Title: Slc26a9 (Solute carrier family 26 member 9), Mus musculus [Q8BU91]

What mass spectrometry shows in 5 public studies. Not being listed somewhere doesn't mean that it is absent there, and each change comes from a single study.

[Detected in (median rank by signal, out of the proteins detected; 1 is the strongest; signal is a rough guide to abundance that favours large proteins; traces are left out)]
* gastric epithelial cells: #900 of 4400 (1 study)
* stomach: #2000 of 7700 (3 studies, 1900 to 4700)

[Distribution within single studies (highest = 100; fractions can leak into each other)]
* stomach 100

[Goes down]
* oocyte-like cells (mini-oocytes) induced in culture from mouse embryonic stem cells vs fully grown oocytes collected from ovaries of mice; 4F mini-oocytes (day 21) vs in vivo fully grown oocytes: quantified only in In vivo oocytes (n=3)
* oocyte-like cells (mini-oocytes) induced in culture from mouse embryonic stem cells vs fully grown oocytes collected from ovaries of mice; 8F mini-oocytes (day 21) vs in vivo fully grown oocytes: quantified only in In vivo oocytes (n=3)